**Putative nudix hydrolase 1 (ndx-1), Caenorhabditis elegans**

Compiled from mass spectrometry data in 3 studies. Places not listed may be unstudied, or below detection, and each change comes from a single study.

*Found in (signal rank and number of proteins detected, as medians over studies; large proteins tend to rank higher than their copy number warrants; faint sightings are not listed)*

L4 larva — #1300 of 6000 (1 study)
whole body — #2700 of 5300 (1 study)
whole animal — #4200 of 6000 (1 study)

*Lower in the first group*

cisplatin (300 ug/ml, 6 h) vs untreated [1-day-old adult Caenorhabditis elegans wild-type worms]: 1.5× (n=4)
cisplatin (300 ug/ml, 6 h) vs untreated, in sek-1 mutants [1-day-old adult Caenorhabditis elegans sek-1 mutant worms]: 1.5× (n=4)